## Syt12 – Synaptotagmin-12, Mus musculus [Q920N7]

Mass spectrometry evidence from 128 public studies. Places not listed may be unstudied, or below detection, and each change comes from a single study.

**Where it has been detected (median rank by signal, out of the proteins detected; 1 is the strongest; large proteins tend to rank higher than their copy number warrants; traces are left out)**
quadriceps muscle | no. 270 of 4000 (1 study)
Purkinje cells | no. 670 of 2600 (1 study)
thalamus | no. 1400 of 8800 (1 study)
cerebellum | no. 990 of 3600 (11 studies, middle half 720 to 1100)
nucleus accumbens | no. 1500 of 5400 (1 study)
prefrontal cortex | no. 1600 of 5600 (4 studies, 1200 to 2200)
brain | no. 1700 of 5400 (37 studies, middle half 1300 to 2200)
striatum | no. 1800 of 5700 (7 studies, 1600 to 3000)
cerebral cortex | no. 2000 of 6300 (11 studies, middle half 1500 to 2400)
hippocampus | no. 1700 of 4800 (33 studies, middle half 1400 to 2100)
dentate gyrus | no. 1600 of 3800 (2 studies, 1500 to 1800)
brainstem | no. 1900 of 5000 (2 studies)
cortex | no. 2100 of 5400 (2 studies, 1800 to 2300)
ventral tegmental area | no. 1800 of 3200 (1 study)
midbrain | no. 2300 of 5100 (1 study)
corpus callosum | no. 2400 of 5100 (2 studies, 2000 to 2800)
frontal cortex | no. 2700 of 5400 (2 studies, 2300 to 3000)
spinal cord | no. 2200 of 3300 (3 studies, 1600 to 2200)
mixed forebrain culture | no. 2200 of 3300 (1 study)
hypothalamus | no. 3300 of 6700 (4 studies, 2600 to 3800)
hippocampal neurons | no. 3700 of 7300 (2 studies, 3600 to 3900)
forebrain | no. 4100 of 7600 (1 study)
brain endothelial cells | no. 4800 of 7200 (1 study)
primary neurons | no. 6000 of 9200 (1 study)

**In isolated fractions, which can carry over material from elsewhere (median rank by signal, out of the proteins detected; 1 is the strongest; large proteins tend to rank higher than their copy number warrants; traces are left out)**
brain, extracellular vesicles | no. 620 of 3700 (1 study)
cerebellum, synaptic membranes | no. 620 of 3000 (1 study)
brain, membranes | no. 730 of 3900 (3 studies, 700 to 980)
hippocampus, synaptosomes | no. 920 of 4900 (4 studies, 880 to 1800)
brain, synaptic vesicles | no. 770 of 3100 (1 study)
striatum, synaptosomes | no. 1400 of 7800 (1 study)
cerebral cortex, synaptosomes | no. 1500 of 6400 (2 studies, 970 to 2000)
cerebral cortex, synaptoneurosomes | no. 1900 of 8600 (1 study)

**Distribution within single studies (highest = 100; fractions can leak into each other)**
brain 100, liver 20, kidney 17
cerebellum 100, hippocampus 33, cerebral cortex 26
brain 100, liver 16, kidney 10
brain 100
dorsal spinal cord 100
cerebellum 100, striatum 45, frontal cortex 43, septum 41, down to olfactory bulb 29

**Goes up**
brain of C57BL/6J mice | 4 weeks vs 1 week of age | 4.9x (n=9)
sciatic nerve of 12-week-old male mice | spared nerve injury vs sham surgery, 7 days after | quantified only in male 12w SNI d7 (n=6)

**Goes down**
YFP-high sorted Purkinje neurons of mice | Mfn2 knockout vs control, at 8 weeks | 2x (n=3)

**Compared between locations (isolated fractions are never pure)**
Mus musculus | isolated brain endothelial cells vs full brain tissue | quantified only in Full brain (n=4)
Mus musculus synaptic membranes | cerebellum vs hippocampus, males | 2.9x higher (n=4)
Mus musculus | cerebellum vs frontal cortex | 2.3x higher (n=8)
Mus musculus | dorsal spinal cord vs dorsal root ganglia | quantified only in Spinal cord (n=6)
Mus musculus | kidney vs brain | 5.8x lower (n=2)
Mus musculus | kidney vs brain | 9.8x lower (n=2)
Mus musculus | liver vs brain | 5x lower (n=2)
Mus musculus | liver vs brain | 6.4x lower (n=2)

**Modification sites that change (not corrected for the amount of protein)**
T127 phosphorylation (Q920N7): hippocampus of 4-week-old mice | TrkC D240A;D242A knock-in vs wild type | 1.6x higher (n=4)